**ABCF3 (ABCF3 protein) in Bos taurus**

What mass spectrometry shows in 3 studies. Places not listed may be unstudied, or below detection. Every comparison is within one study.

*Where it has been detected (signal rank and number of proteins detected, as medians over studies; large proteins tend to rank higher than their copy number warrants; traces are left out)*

MDBK cells [#1600 of 3100 (1 study)]
MDBK cells (Bos taurus with Caprine alphaherpesvirus 1) [#1600 of 3100 (1 study)]
myoblasts [#2800 of 4800 (1 study)]
kidney [#3200 of 5200 (1 study)]

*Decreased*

conventional differentiation medium vs undifferentiated myoblasts in myoblast medium — primary bovine myoblast lines derived from skeletal muscle and expanded in culture — 1.4× (n=2)